## Equus caballus Mitochondrial amidoxime reducing component 2 (MTARC2) [F7BNX8]

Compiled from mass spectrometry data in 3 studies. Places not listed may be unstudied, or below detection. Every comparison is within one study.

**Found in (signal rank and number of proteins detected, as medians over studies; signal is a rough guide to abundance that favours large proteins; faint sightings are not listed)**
- left ventricle  rank 1400 of 2700 (1 study)
- endometrium  rank 1300 of 2000 (1 study)
- left atrium  rank 1600 of 3100 (1 study)
- superficial digital flexor tendon  rank 2100 of 4600 (1 study)
- right atrium  rank 1700 of 3000 (1 study)
- common digital extensor tendon  rank 2000 of 3800 (1 study)
- deep digital flexor tendon  rank 2400 of 3900 (1 study)